Sodium/potassium-transporting ATPase subunit beta (ATP1B3), Sus scrofa

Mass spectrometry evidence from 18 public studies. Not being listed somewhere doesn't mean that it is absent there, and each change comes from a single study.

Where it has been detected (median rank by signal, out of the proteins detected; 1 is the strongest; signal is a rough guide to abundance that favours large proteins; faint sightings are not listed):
- anterior pituitary cells: rank 180 of 6400 (1 study)
- proximal colon: rank 280 of 3500 (1 study)
- distal colon: rank 300 of 3200 (1 study)
- sperm: rank 330 of 1800 (1 study)
- sperm: rank 330 of 1700 (1 study)
- caudate nucleus: rank 630 of 5100 (1 study)
- cecum: rank 600 of 3500 (1 study)
- pancreatic ductal organoids: rank 1100 of 8300 (1 study)
- duodenum: rank 730 of 3500 (1 study)
- granulosa cells: rank 820 of 3700 (2 studies, 510 to 1100)
- cerebral cortex: rank 1100 of 4600 (1 study)
- endometrium: rank 1400 of 5100 (1 study)
- glomerulus: rank 730 of 1400 (1 study)
- breast: rank 960 of 2200 (1 study)
- artery: rank 1200 of 2100 (1 study)
- pancreas: rank 2100 of 6500 (2 studies, 1700 to 2600)
- lung: rank 2000 of 4600 (1 study)
- liver: rank 2200 of 5600 (1 study)
- left atrium: rank 2300 of 5200 (1 study)
- right atrium: rank 2400 of 5200 (1 study)
- left ventricle: rank 2500 of 5000 (1 study)
- right ventricle: rank 2600 of 5000 (1 study)
- lung lower lobe: rank 2200 of 3200 (1 study)

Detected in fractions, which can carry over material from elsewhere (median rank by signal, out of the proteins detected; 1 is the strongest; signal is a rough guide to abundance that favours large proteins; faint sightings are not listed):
- gastric parietal cells, tubulovesicles: rank 440 of 2400 (1 study)

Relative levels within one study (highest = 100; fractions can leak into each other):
- distal colon 100, proximal colon 86, jejunum 49

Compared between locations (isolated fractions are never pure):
- jejunum vs proximal colon [gastrointestinal mucus of adult pig]: 1.7× lower (n=3)